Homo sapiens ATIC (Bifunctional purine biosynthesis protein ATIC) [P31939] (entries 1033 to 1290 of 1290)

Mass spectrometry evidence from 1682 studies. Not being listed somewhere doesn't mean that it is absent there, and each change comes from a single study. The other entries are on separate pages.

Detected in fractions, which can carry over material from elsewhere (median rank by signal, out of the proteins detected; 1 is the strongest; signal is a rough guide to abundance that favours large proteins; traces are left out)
• PLB-985 cells, extracellular vesicles  #290 of 1500 (1 study)
• white matter, extracellular vesicles  #450 of 3500 (1 study)
• NLF cells, plasma membrane  #510 of 4300 (1 study)
• U2OS cells, mitochondrial membranes  #470 of 3600 (1 study)
• SiHa cells, cytoplasm  #360 of 2200 (1 study)
• A431 cells, culture medium  #260 of 1100 (1 study)
• HIPEC cells, extracellular vesicles (Homo sapiens with Human betaherpesvirus 5)  #380 of 2300 (1 study)
• cerebral cortex, sarkosyl-insoluble fraction  #340 of 1800 (1 study)
• AC16 cells, extracellular vesicles  #360 of 2000 (1 study)
• NCI-H358 cells in decellularized lung scaffold, extracellular matrix extract (Homo sapiens with Rattus norvegicus)  #440 of 3000 (1 study)
• HD-MB03 cells, nucleus  #380 of 2200 (1 study)
• fibroblasts, culture medium  #300 of 1300 (1 study)
• HT-29 cells, culture medium  #380 of 2200 (1 study)
• brain microvascular endothelial cells, extracellular vesicles (Homo sapiens with Escherichia coli)  #290 of 1200 (1 study)
• placental mesenchymal stromal cells, extracellular vesicles  #250 of 880 (1 study)
• cerebral cortex, synaptoneurosomes  #630 of 5400 (1 study)
• 16HBE14o- cells, microvesicles (Homo sapiens with Mycobacteroides abscessus)  #580 of 4500 (1 study)
• brain microvascular endothelial cells, extracellular vesicles  #340 of 1500 (3 studies, 260 to 360)
• RPE1 cells, DNA-protein cross-links  #410 of 2200 (1 study)
• HCC4006 cells, culture medium  #250 of 850 (1 study)
• MOLM-13 cells, mitochondria  #410 of 2100 (1 study)
• HCT116 cells, membranes  #500 of 3100 (2 studies, 400 to 600)
• Jurkat cells, SMA-resistant membranes  #350 of 1500 (1 study)
• pancreatic cancer cell lines, nucleus  #480 of 2800 (1 study)
• fetal cortex cerebroids, soluble ECM fraction  #490 of 2800 (1 study)
• 1411H cells, culture medium  #290 of 990 (1 study)
• frontal cortex, sarkosyl-insoluble fraction  #440 of 2100 (1 study)
• HUVEC, culture medium  #540 of 3100 (1 study)
• BV-173 cells, cell surface  #490 of 2500 (1 study)
• SH-SY5Y cells, mitochondria  #530 of 3000 (1 study)
• HEK293T cells, lysosomes  #510 of 2700 (1 study)
• NBL-S cells, plasma membrane  #680 of 4800 (1 study)
• bronchoalveolar lavage fluid, depleted of abundant proteins  #400 of 1700 (1 study)
• HIPEC cells, extracellular vesicles  #470 of 2200 (1 study)
• L363 cells, cell surface  #550 of 3000 (1 study)
• THP-1 macrophages, culture medium  #360 of 1200 (1 study)
• A549 cells, late endosomes (Homo sapiens with Influenza A virus)  #870 of 7200 (1 study)
• KM12L4a cells, culture medium  #540 of 2700 (1 study)
• U2OS cells, mitochondria-enriched membranes  #650 of 3900 (1 study)
• pancreatic stellate cells, culture medium  #480 of 2100 (1 study)
• retina, RIPA buffer extract  #710 of 4600 (1 study)
• platelets, secretome  #460 of 1900 (1 study)
• THP-1 cells, culture medium  #470 of 2000 (1 study)
• HCT116 cells, nucleus  #630 of 3500 (1 study)
• stomach, ultrafiltrate below 10 kDa  #440 of 1700 (1 study)
• A549 cells, early endosomes (Homo sapiens with Influenza A virus)  #930 of 7400 (1 study)
• neutrophils, cytosol  #420 of 1500 (1 study)
• myotubes, culture medium  #540 of 2500 (1 study)
• MM.1S cells, cell surface  #590 of 2900 (1 study)
• retinal pigment epithelium, mitochondria-enriched fraction  #710 of 4100 (1 study)
• amniotic fluid, extracellular vesicles  #710 of 4100 (2 studies, 660 to 760)
• MDA-MB-231 cells, extracellular vesicles  #490 of 1900 (5 studies, 160 to 600)
• RL95-2 cells, extracellular vesicles  #430 of 1400 (1 study)
• HEK293 cells, nucleoplasm  #700 of 3700 (2 studies, 660 to 750)
• iPSC-derived motor neurons, synaptosomes  #670 of 3300 (1 study)
• middle frontal gyrus, membranes  #480 of 1700 (1 study)
• urine, extracellular vesicles  #490 of 1700 (1 study)
• AGS cells, extracellular vesicles (Homo sapiens with Helicobacter pylori)  #470 of 1600 (1 study)
• KG-1a cells, SMA-resistant membranes  #620 of 2700 (1 study)
• H1299 cells, nuclear inclusions  #700 of 3300 (1 study)
• metastatic melanoma tissue, extracellular vesicles  #990 of 6000 (1 study)
• A549 cells, culture medium  #680 of 2900 (2 studies, 230 to 1100)
• breast fibroblasts, extracellular vesicles  #550 of 1900 (1 study)
• HEK293 cells, mitochondria  #730 of 3100 (4 studies, 270 to 1300)
• IMR-90 cells, insoluble fraction  #1100 of 7300 (1 study)
• SK-N-BE(2)-C cells, plasma membrane  #930 of 4900 (1 study)
• 3D bone model, culture medium  #640 of 2300 (1 study)
• blood plasma, depleted of abundant proteins  #780 of 3100 (2 studies, 180 to 1400)
• bronchial epithelial cells, mucus  #880 of 4000 (1 study)
• induced pluripotent stem cells, mitochondria-enriched membranes  #800 of 3300 (1 study)
• IMR-5 cells, plasma membrane  #950 of 4500 (1 study)
• nasal epithelial cells, mucus  #910 of 4000 (1 study)
• neuroblastoma xenograft, plasma membrane  #970 of 4300 (1 study)
• HBEC34-KT cells, culture medium  #1100 of 5000 (1 study)
• umbilical vein endothelial cells, mitochondria (Homo sapiens with Acinetobacter baumannii)  #750 of 2600 (1 study)
• ascites, extracellular vesicles  #820 of 2900 (1 study)
• brain white matter, myelin  #1000 of 4600 (1 study)
• NCCIT cells, membranes  #900 of 3400 (1 study)
• fibroblasts, organelles (Homo sapiens with Murine respirovirus)  #1300 of 6700 (1 study)
• iPSC-derived astrocytes, culture medium  #890 of 3100 (1 study)
• BEAS-2B cells, nucleus  #960 of 3600 (1 study)
• vascular smooth muscle cells, extracellular vesicles  #1000 of 3900 (1 study)
• fibroblasts, organelles  #1500 of 6700 (1 study)
• hippocampus, lysis buffer extract  #1200 of 4300 (1 study)
• iPSC-derived cardiac fibroblast matrix, decellularized extracellular matrix  #1500 of 5700 (1 study)
• PC-3 cells, membranes  #1300 of 4600 (1 study)

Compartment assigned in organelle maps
• cytosol  U2OS cells, Flp-In 293 cells, HFFF2 cells, HEK293 cells, SGBS adipocytes, SGBS preadipocytes, THP-1 cells, iNeurons, HaCaT cells, iPSC-CMs, CFBE41o- cells, A549 cells

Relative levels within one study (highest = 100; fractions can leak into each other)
• haematopoietic and lymphoid cancer cell lines 100, soft tissue cancer cell lines 79, autonomic ganglia cancer cell lines 75, large intestine cancer cell lines 72, down to upper aerodigestive tract cancer cell lines 35
• MCF7 cells 100, LCC2 cells 80, HCC70 cells 58, HCC1569 cells 52, down to HCC1187 cells 30
• MCF7 cells 100, HCC38 cells 94, T47D cells 82, CAL-51 cells 81, down to HCC1143 cells 57
• induced pluripotent stem cells 100, neural progenitor cells 35, cortical neurons 18
• induced pluripotent stem cells 100, embryoid bodies 75, foreskin fibroblasts 57
• Caki-2 cells 100, ACHN cells 74, A-498 cells 65, Caki-1 cells 59, down to ECRF24 cells 39
• SD-1 cells 100, SIG-M5 cells 76, HEL92.1.7 cells 72, SET-2 cells 69, down to ME-1 cells 21
• COR-L24 cells 100, TT cells 39, SU.86.86 cells 35, KYSE-270 cells 14
• 2102Ep cells 100, embryonic stem cells 92, foreskin fibroblasts 47
• fractions of trophectoderm stem cells: extracellular vesicles 100, whole 89, nanovesicles 14
• Jurkat cells 100, SK-N-AS cells 87, HEK293T cells 67, CAL-33 cells 45
• adipocytes 100, white adipose tissue 81, stromal vascular fraction 46
• PLC/PRF/5 cells 100, HepG2 cells 78, Hep3B cells 71, HLF cells 62, down to SNU-182 cells 32
• MCF7 cells 100, SK-MEL-2 cells 80, K562 cells 77, Jurkat cells 73, down to NCI-H1975 cells 32
• NCI-H23 cells culture medium 100, NCI-H1437 cells culture medium 49, NCI-H1975 cells culture medium 48
• PANC-1 cells 100, PANC-1 and stellate cell co-culture 92, pancreatic stellate cells 28
• PANC-1 cells 100, PANC-1 and stellate cell co-culture 90, pancreatic stellate cells 33
• fractions of neural stem cells: cytosol 100, whole 88, nucleus 22
• fractions of HEK293T cells: whole 100, microsomes 82, REEP5-positive ER membrane vesicles 33
• fractions of MDA-MB-231 cells: small extracellular vesicles 100, large extracellular vesicles 45, motile vesicles 45, blebbisomes 42

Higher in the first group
• 7 days storage vs immediate processing, citrate tube [large extracellular vesicles isolated from blood plasma of healthy adults]: 3x (n=3)
• SARS-CoV-2 infection (24 h) vs mock [human Calu-3 cells]: 1.9x (n=3)
• 0.1% blood spike-in vs no blood [cerebrospinal fluid from human donors]: 3.1x (n=4)
• 1% blood spike-in vs no blood [cerebrospinal fluid from human donors]: 10x (n=4)
• subarachnoid hemorrhage vs control [cerebrospinal fluid from human patients]: 1.6x (n=4)
• leader vs follower subpopulation [conditioned medium of human H1299 leader subpopulation cells vs conditioned medium of human H1299 follower subpopulation cells]: 2.2x (n=4)
• conversion into adipocyte-like cells vs non-converted fibroblasts [normal human dermal fibroblasts cultured in vitro]: 2.5x (n=6)
• invasive carcinoma vs FOXJ1-negative epithelium [laser-microdissected epithelial cells from human fallopian tube lesions and high-grade serous carcinoma]: 1.7x (n=6)
• heat shock vs control [crude chromatin fraction of human HEK293 cells]: 3.4x (n=3)
• heat shock followed by recovery vs control [crude chromatin fraction of human HEK293 cells]: 2.5x (n=3)
• MG132 vs DMSO in cysteine-free medium [human HEK293T cells]: 2.2x (n=4)
• HNF4A DNA-binding domain deletion vs wild type, at day 16 [immature hepatocytes (day 16 of differentiation) derived from human embryonic stem cells]: 1.7x (n=4)
• ATG12 knockout vs wild type [human H9 embryonic stem cell-derived induced neurons at day 20 of differentiation]: 1.3x (n=4)
• TNFα and IL-1β stimulation (14 days) vs unstimulated [small extracellular vesicles from the supernatant of human iPSC-derived astrocytes]: 1.5x (n=5)
• ATP6V1E1 knockdown vs non-targeting control [lysosomes isolated by Lyso-IP from human K562 CRISPRi cells (total lysosomal extract)]: 1.7x (n=3)
• LNCaP prostate cancer cells vs benign RWPE-1 cells, both in MEM [human LNCaP prostate cancer cells vs human RWPE-1 benign prostate epithelial cells]: 1.6x (n=3)
• signet ring carcinoma cells vs non-cancerous epithelial cells [laser-microdissected cells from formalin-fixed prostate tissue of a patient with signet ring cell carcinoma]: 2.4x (n=3)
• ZNF217 knockout vs wild type [human RC-K8 lymphoma cell clones]: 1.7x (n=4)
• STAU1 knockdown vs control [human RD embryonal rhabdomyosarcoma cells]: 1.6x (n=3)
• formic acid vs water resuspension of the pellet [proteinase K-resistant amyloid-enriched pellet from human RT4 bladder cancer cells]: quantified only in Formic acid (n=3)
• periprosthetic joint infection vs non-infectious arthroplasty failure [sonicate fluid from arthroplasty components removed at revision surgery from people]: 1.6x (n=24)
• semantic dementia vs non-demented controls [laser-microdissected grey matter of temporal cortex from human post-mortem brain]: 1.5x (n=22)
• reconditioning with whole blood vs decellularized [tissue-engineered human veins]: 3.5x (n=15)

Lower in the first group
• dBET6-resistant vs parental [human A1847 ovarian cancer cells]: 2.4x (n=4)
• thalidomide-degrader-resistant vs parental [human A1847 ovarian cancer cells]: 1.9x (n=4)
• TYW2 knockout vs wild type [human A375 melanoma cells]: 1.7x (n=6)
• Alzheimer's disease vs age-matched controls [angular gyrus of human brain, sarkosyl-insoluble fraction]: 1.6x (n=44)
• bone marrow (immature) reticulocytes vs circulating reticulocytes [human bone marrow reticulocytes vs human circulating reticulocytes isolated from peripheral blood]: 1.6x (n=4)
• BT-549 triple-negative breast cancer cells vs non-tumorigenic MCF-10A cells [human BT-549 breast cancer cells vs human MCF-10A breast epithelial cells]: 1.9x (n=9)
• development group (neonates and infants) vs children and adults [brain microvessels isolated from post-mortem human cortex]: 6x (n=10)
• day 25 vs day 0 of differentiation [human cerebral organoids derived from stem cells]: 1.4x (n=4)
• day 43 vs day 0 of differentiation [human cerebral organoids derived from stem cells]: 1.5x (n=4)
• day 70 vs day 0 of differentiation [human cerebral organoids derived from stem cells]: 1.7x (n=4)
• day 120 vs day 0 of differentiation [human cerebral organoids derived from stem cells]: 1.7x (n=4)
• neurons vs neural progenitor cells [cortical neurons differentiated from human induced pluripotent stem cells vs neural progenitor cells differentiated from human induced pluripotent stem cells]: 1.9x (n=6)
• cortical organoids (IDMA medium) vs undifferentiated iPSCs [10-week cortical organoids differentiated from human induced pluripotent stem cells vs human induced pluripotent stem cells (UCLiOO017-A-1 line)]: 3.4x (n=3)
• cortical organoids (BrainPhys medium) vs undifferentiated iPSCs [10-week cortical organoids differentiated from human induced pluripotent stem cells vs human induced pluripotent stem cells (UCLiOO017-A-1 line)]: 3.6x (n=3)
• Plasmax vs EMEM culture medium [human CRL-1620 brain cancer cells]: 1.6x (n=3)
• STM METTL3 inhibitor vs DMSO [cultured human cells]: 1.4x (n=4)
• 30 days of differentiation vs undifferentiated stem cells [human neocortex-derived neuroepithelial stem cell cultures]: 1.6x (n=3)
• 60 days of differentiation vs undifferentiated stem cells [human neocortex-derived neuroepithelial stem cell cultures]: 1.9x (n=3)
• 120 days of differentiation vs undifferentiated stem cells [human neocortex-derived neuroepithelial stem cell cultures]: 1.8x (n=2)
• TXNIP knockout vs non-targeting control [serum-free conditioned medium (secretome) of human DLD1 colorectal cancer cells]: 1.4x (n=3)
• embryoid bodies vs iPSCs [embryoid bodies differentiated from human hi12 iPSCs vs human hi12 induced pluripotent stem cells]: 1.3x (n=3)
• Q-VD-OPh vs DMSO vehicle [normal human epidermal keratinocytes cultured from neonatal foreskin]: 1.5x (n=3)
• eosinophilic esophagitis vs healthy control [esophageal epithelial biopsies from adults]: 1.7x (n=10)
• Alzheimer's disease (Braak 4-6) vs non-demented controls (Braak 0-3) [frontal cortex tissue homogenates from human donors]: 1.6x (n=30)
• cerebral amyloid angiopathy vs non-demented controls (Braak 0-3) [frontal cortex tissue homogenates from human donors]: 1.9x (n=5)
• MRPS27 knockout vs wild type [human HEK293 cells]: 1.7x (n=4)
• chronic heat stress 39 °C for 4 days vs 37 °C, wild type [human HEK293T cells]: 1.6x (n=3)
• chronic heat stress 39 °C for 4 days vs 37 °C, Hsp90α knockout [human HEK293T cells]: 1.5x (n=3)
• day 12 of hepatogenic differentiation vs day 0 undifferentiated [human induced pluripotent stem cells undergoing hepatogenic differentiation]: 3.1x (n=4)
• day 12 of HC3X differentiation vs day 0 undifferentiated [human induced pluripotent stem cells undergoing hepatogenic differentiation]: 3.2x (n=4)
• day 20 of HC3X differentiation vs day 0 undifferentiated [human induced pluripotent stem cells undergoing hepatogenic differentiation]: 3.5x (n=4)
• HCMV infection (72 h) vs mock, in wild-type cells [human HFF-1 foreskin fibroblasts]: 1.5x (n=4)
• MG132 (from 2 h after infection) vs no MG132, in vaccinia virus infection at 12 h [human HFFF-TERT fibroblasts]: 1.4x (n=3)
• PHLDA1 silencing vs control shRNA [human IMR-32 neuroblastoma cells stably transduced with shRNA lentivirus]: 1.6x (n=5)
• induced hepatocytes vs iPSCs, both control [induced hepatocytes differentiated from human iPSCs in culture vs human induced pluripotent stem cells]: 2.9x (n=5)
• Ngn2-induced neurons (18 days) vs hiPSCs [human hiPSC-derived Ngn2-induced neurons vs human hiPSCs]: 3.5x (n=2)
• day 2 vs day 0 of neuronal differentiation [H9 human embryonic stem cells differentiating into induced neurons by NGN2 induction]: 1.3x (n=2)
• day 4 vs day 0 of neuronal differentiation [H9 human embryonic stem cells differentiating into induced neurons by NGN2 induction]: 1.5x (n=2)
• day 6 vs day 0 of neuronal differentiation [H9 human embryonic stem cells differentiating into induced neurons by NGN2 induction]: 1.7x (n=2)
• day 8 vs day 0 of neuronal differentiation [H9 human embryonic stem cells differentiating into induced neurons by NGN2 induction]: 1.7x (n=2); this study has 2 more such comparisons
• 9 days of differentiation vs undifferentiated iPSCs [human iPSC-derived NGN2-induced glial-free excitatory neurons (igNeurons) differentiated from iPSCs]: 2.1x (n=3)
• day 40 neurons vs undifferentiated iPSCs [human iPSC-derived NGN2-induced glial-free excitatory neurons (igNeurons) differentiated from iPSCs]: 2.1x (n=3)
• day 14 of neuronal induction vs undifferentiated iPSCs [human iPSC-derived cells carrying doxycycline-inducible NGN2, cultured feeder-free]: 1.8x (n=3)
• day 60 vs day 5 of maturation, wild type [human iPSC-derived cardiomyocytes]: 2.1x (n=3)
• day 60 vs day 5 of maturation, cTnC D65A mutant [human iPSC-derived cardiomyocytes]: 1.7x (n=3)
• day 3 of neuronal differentiation vs undifferentiated iPSCs [human KOLF2.1J iPSCs differentiated into neurons in culture]: 1.5x (n=5)
• day 7 of neuronal differentiation vs undifferentiated iPSCs [human KOLF2.1J iPSCs differentiated into neurons in culture]: 3.3x (n=5)
• day 10 of neuronal differentiation vs undifferentiated iPSCs [human KOLF2.1J iPSCs differentiated into neurons in culture]: 3.2x (n=5)
• day 14 of neuronal differentiation vs undifferentiated iPSCs [human KOLF2.1J iPSCs differentiated into neurons in culture]: 3.4x (n=5); this study has 2 more such comparisons
• day 5 vs day 0 of doxycycline-induced NGN3 differentiation [human NGN3-inducible iPSC-derived neurons (NGN3m line) differentiated in culture]: 1.8x (n=3)
• day 5 vs day 3 of doxycycline-induced NGN3 differentiation [human NGN3-inducible iPSC-derived neurons (NGN3m line) differentiated in culture]: 1.5x (n=3)
• day 4 of differentiation vs day 0 iPSCs [human Ff-I01 iPSCs differentiated into hepatocyte-like cells in 2D culture]: 1.8x (n=2)
• day 7 of differentiation vs day 0 iPSCs [human Ff-I01 iPSCs differentiated into hepatocyte-like cells in 2D culture]: 3.4x (n=3)
• day 9 of differentiation vs day 0 iPSCs [human Ff-I01 iPSCs differentiated into hepatocyte-like cells in 2D culture]: 3.4x (n=3)
• day 11 of differentiation vs day 0 iPSCs [human Ff-I01 iPSCs differentiated into hepatocyte-like cells in 2D culture]: 4.6x (n=3); this study has 3 more such comparisons
• chromophobe renal cell carcinoma tumour vs adjacent healthy kidney tissue [adjacent non-tumour kidney tissue from patients with chromophobe renal cell carcinoma]: 1.6x (n=10)
• differentiation day 4 (96 h) vs proliferating myoblasts (day -1) [immortalized human KM155C25 skeletal muscle satellite cells]: 1.3x (n=3)
• day 15 of differentiation vs day 0, wild type [human LUHMES cells differentiated towards neurons in culture]: 1.7x (n=3)
• doxycycline-induced expanded PABPN1 (Ala16) vs vehicle [soluble nuclear fraction of human MB135 myoblasts with inducible PABPN1 Ala16]: 1.8x (n=3)
• MDA-MB-231 triple-negative breast cancer cells vs non-tumorigenic MCF-10A cells [human MDA-MB-231 breast cancer cells vs human MCF-10A breast epithelial cells]: 2x (n=9)
• wild-type COX4I1 cDNA vs empty vector [mitochondria isolated from COX4I1-knockout human MOLM-13 leukemia cells]: 1.3x (n=3)
• differentiation time point 10 vs time point 1 [human iPSC-derived patterned motor neurons]: 2.6x (n=2)
• neural progenitor cells vs pluripotent stem cells [neural progenitor cells differentiated from human induced pluripotent stem cells vs human induced pluripotent stem cells]: 2.7x (n=6)
• day 21 neural stem cells vs day 0 iPSCs [3D neural stem cell spheroids derived from human SBAD2 iPSCs by neural induction vs human SBAD2 induced pluripotent stem cells]: 1.9x (n=5)
• 5 uM brequinar (24 h) vs DMSO [human PaTu-8902 pancreatic cancer cells]: 1.6x (n=3)
• retinoic acid (7 days) vs vehicle [human SH-SY5Y neuroblastoma cells]: 1.7x (n=3)
• differentiated vs undifferentiated, wild type [human SH-SY5Y neuroblastoma cells]: 1.7x (n=3)
• retinoic acid in 10% FBS for 6 days vs undifferentiated [human SH-SY5Y neuroblastoma cells]: 1.9x (n=3)
• retinoic acid then retinoic acid plus TPA in 10% FBS for 6 days vs undifferentiated [human SH-SY5Y neuroblastoma cells]: 1.7x (n=3)
• retinoic acid in 3% FBS for 6 days vs undifferentiated [human SH-SY5Y neuroblastoma cells]: 1.7x (n=3)
• FB23-2 (8 µM, 24 h) vs DMSO [patient-derived SU-DIPGXIII diffuse midline glioma cells]: 1.9x (n=3)
• oxaliplatin vs untreated, both with scramble siRNA [human SW620 colorectal cancer cells]: 1.8x (n=3)

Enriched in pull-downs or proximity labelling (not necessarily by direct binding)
• FLAG-AK2 pull-down vs empty vector pull-down, both SDA crosslinked in cells [anti-FLAG pull-downs from human 293 cells transfected with FLAG-AK2 vs anti-FLAG pull-downs from human 293 cells transfected with empty vector]: 2.8x (n=3)
• HA-SARS-CoV-2 ORF3 pull-down vs control pull-down [anti-HA pull-downs from human A549 cells expressing HA-tagged viral proteins]: 5.5x (n=4)
• NCAP-GFP-His pull-down vs GFP-His alone, both after 100 µM arsenite for 1 h [anti-His pull-downs from human A549 lung carcinoma cells transfected with GFP-His-tagged constructs]: quantified only in NCAP, arsenite (n=3)
• RAF1 catalytic domain-TurboID vs GFP-TurboID, both in full medium [streptavidin pull-downs of biotinylated proteins from human cells with doxycycline-inducible TurboID fusions]: 2.3x (n=3)
• RAF1 catalytic domain-TurboID vs GFP-TurboID, both amino acid starved for 30 min [streptavidin pull-downs of biotinylated proteins from human cells with doxycycline-inducible TurboID fusions]: 2.1x (n=3)
• UXT BioID vs EGFP BioID, with FBS [streptavidin pull-downs of BioID-labelled proteins from human Flp-In T-REx 293 cells]: quantified only in UXT FBS (n=3)
• UXT BioID vs EGFP BioID, starvation [streptavidin pull-downs of BioID-labelled proteins from human Flp-In T-REx 293 cells]: quantified only in UXT starved (n=3)
• HUWE1 pull-down vs IgG control, parental cells [immunoprecipitates from parental human HCT116 cells]: quantified only in Parental HUWE1 IP (n=3)
• HUWE1 pull-down vs IgG control, HUWE1-WT cells [immunoprecipitates from human HCT116 cells with the wild-type HUWE1 cysteine re-introduced at the endogenous locus]: quantified only in WT HUWE1 IP (n=3)
• PP1alpha pull-down vs GFP alone [Strep-Tactin pull-downs from human HEK293 Flp-In T-REx cells stably expressing Strep-HA tagged bait proteins]: 3.4x (n=3)
• ATP5MG-tFT pull-down vs pull-down from cells without fusion protein [GFP-Trap pull-downs from human HEK293 Flp-In T-REx cells]: 4.3x (n=4)
• 10 µM P4:30 probe vs DMSO without probe [streptavidin pull-downs of probe-labeled proteins from HEK293 cell lysate]: 2.1x (n=4, technical repeats)
• K57A-Rlig1 pull-down vs bead control, unstressed cells [pull-downs with recombinant K57A-Rlig1 from lysates of human HEK293 Rlig1-knockout cells vs pull-downs with beads alone from lysates of human HEK293 Rlig1-knockout cells]: 4.6x (n=3)
• probe OXS008450 (5 uM) pull-down vs DMSO vehicle [photo-affinity probe pull-downs from human HL-60 cells]: quantified only in Probe (n=3)
• surface-biotinylated capture vs control capture, hypoxia [streptavidin pull-downs from patient-derived glioblastoma culture U3017MG]: 7.2x (n=3)
• endocytosed biotinylated capture vs control capture, hypoxia [streptavidin pull-downs from patient-derived glioblastoma culture U3017MG]: 13x (n=3)

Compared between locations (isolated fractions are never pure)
• embryonal carcinoma cells vs foreskin fibroblasts [Homo sapiens]: 2.1x higher (n=3)
• primary adipocytes vs stromal vascular fraction [Homo sapiens]: 1.9x higher (n=7)
• nucleus vs cytosol, resting cells [Homo sapiens CD4+ T cells]: 5.1x lower (n=3)
• membrane/organelle fraction vs cytosol, resting cells [Homo sapiens CD4+ T cells]: 3.9x lower (n=3)
• isolated cerebral vessels vs bulk cortical tissue [cortical brain tissue of healthy adult humans]: 6.7x lower (n=4)
• nucleus vs cytoplasm in mock-infected cells [Homo sapiens cultured cells]: 8.2x lower (n=4)
• heavy EVs vs small EVs [conditioned medium of human DiFi colorectal cancer cells grown in a 3D hollow-fiber bioreactor]: quantified only in Small EVs (n=4)
• non-vesicular fraction vs small EVs [conditioned medium of human DiFi colorectal cancer cells grown in a 3D hollow-fiber bioreactor]: quantified only in Small EVs (n=4)
• embryonic stem cells vs foreskin fibroblasts [Homo sapiens]: 1.9x higher (n=3)
• FOXJ1-positive vs FOXJ1-negative epithelium [laser-microdissected epithelial cells from human fallopian tube lesions and high-grade serous carcinoma]: 1.5x lower (n=25)
• fibroblasts vs embryonic stem cells [Homo sapiens]: 4x lower (n=3)
• fibroblasts vs iPSCs [Homo sapiens]: 1.7x lower (n=3)
• foreskin fibroblasts vs H9 embryonic stem cells [Homo sapiens]: 1.3x lower (n=3)
• foreskin fibroblasts vs HS980 embryonic stem cells [Homo sapiens]: 1.4x lower (n=3)
• nuclear vs cytoplasmic fraction, mock-infected [Homo sapiens foreskin fibroblasts]: 7.2x lower (n=3)
• nuclear fraction vs cytoplasmic fraction [Homo sapiens HEK293F cells]: 14x lower (n=4)
• HepG2 cells vs PH5CH hepatocytes [Homo sapiens]: 2.3x higher (n=3)
• HUVECs vs iPSCs [Homo sapiens]: 2.7x lower (n=3)
• hiPS cells vs HEK293 cells, both carrying inducible KRAB-dCas9 [Homo sapiens]: 1.6x higher (n=3)
• neurites vs somata, wild-type ZNF804A [Homo sapiens iPSC-derived cortical neurons]: 1.8x higher (n=5)
• MCF-7 vs HEK293 cells [Homo sapiens]: 2.1x higher (n=3)
• MoVes vs small EVs [extracellular vesicles from human MDA-MB-231 breast cancer cells]: 2.2x lower (n=3)
• monocytes vs CD8+ T cells [Homo sapiens]: 2.2x lower (n=4)
• nucleus vs whole cell input [human neural stem cells]: 3.3x lower (n=4)
• nucleus vs cytosol [human neural stem cells]: 4.1x lower (n=4)
• PC3 vs 22RV1 cells, both vehicle controls in full medium [Homo sapiens]: 1.8x higher (n=2)
• red blood cells vs dermal interstitial fluid [Homo sapiens]: 20x higher (n=5)
• RKO cells vs iPSCs [Homo sapiens]: 1.5x lower (n=3)
• SCC-25 cells vs HSC-6 cells [Homo sapiens]: 2.4x lower (n=3)
• small extracellular vesicles vs cell lysate [human SW620 colorectal cancer cells]: 2.3x lower (n=3)
• whole adipose tissue vs stromal vascular fraction [Homo sapiens]: 1.7x higher (n=7)

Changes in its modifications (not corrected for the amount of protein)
• S112 phosphorylation (P31939): additional 10% serum (10 min) vs untreated [human SU-DHL-4 cells]: 12x lower (n=4)
• S387 phosphorylation (P31939): 30 min anti-IgM stimulation vs unstimulated, both with DMSO solvent [human BL-2 Burkitt lymphoma cells]: 1.6x higher (n=2)
• T116 phosphorylation (P31939): 10% serum (10 min) vs untreated [human cardiac myocytes (HCM) in culture]: 7.9x lower (n=4)
• Y104 phosphotyrosine (P31939): pirtobrutinib vs DMSO in wild-type BTK cells [human TMD8 lymphoma cells expressing BTK]: 2.4x higher (n=2)
• Y104 phosphotyrosine (P31939): pirtobrutinib vs DMSO in BTK L528W cells [human TMD8 lymphoma cells expressing BTK]: 2.1x higher (n=3)
• Y104 tyrosine phosphorylation (P31939): 3-IB-PP1 (15 min) vs DMSO [human TMD8 B-cell lymphoma cells expressing analog-sensitive CSK-T266G]: 2.5x lower (n=2)
• Y290 phosphotyrosine (P31939): BTK L528W vs wild-type BTK, both DMSO-treated [human TMD8 lymphoma cells expressing BTK]: 1.6x higher (n=2)
• Y290 phosphotyrosine (P31939): pirtobrutinib vs DMSO in wild-type BTK cells [human TMD8 lymphoma cells expressing BTK]: 3.7x higher (n=2)